## Dolichol-17

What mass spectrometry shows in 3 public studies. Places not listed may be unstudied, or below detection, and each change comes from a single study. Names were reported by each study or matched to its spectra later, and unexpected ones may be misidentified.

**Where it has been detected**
- blood plasma (Homo sapiens) [2 studies]
- liver (Homo sapiens) [1 study]
- urine (Homo sapiens) [1 study]
- cerebral cortex (Mus musculus) [1 study]

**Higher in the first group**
- aged (112 weeks) vs young (8 weeks) — cerebral cortex of male C57BL/6J mice — 19x (n=5)
- aged (112 weeks) vs young (8 weeks) — liver of male C57BL/6J mice — 5.3x (n=5)

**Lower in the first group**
- cirrhosis vs normal liver — liver biopsies from human patients — 2.6x (n=20)